CDHR4, Cadherin-related family member 4 in Homo sapiens [A6H8M9]

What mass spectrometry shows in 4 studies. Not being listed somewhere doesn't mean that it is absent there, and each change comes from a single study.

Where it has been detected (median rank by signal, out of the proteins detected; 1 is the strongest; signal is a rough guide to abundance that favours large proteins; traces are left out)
- sputum	#1700 of 2600 (1 study)
- bronchoalveolar lavage fluid	#2600 of 4600 (1 study)

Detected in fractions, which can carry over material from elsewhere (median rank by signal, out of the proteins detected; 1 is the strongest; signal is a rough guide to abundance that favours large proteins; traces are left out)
- amniotic fluid, extracellular vesicles	#980 of 4100 (2 studies, 580 to 1400)

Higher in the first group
- ELX/TEZ/IVA treatment vs baseline before treatment, in sputum of people with cystic fibrosis: 2.3x (n=23)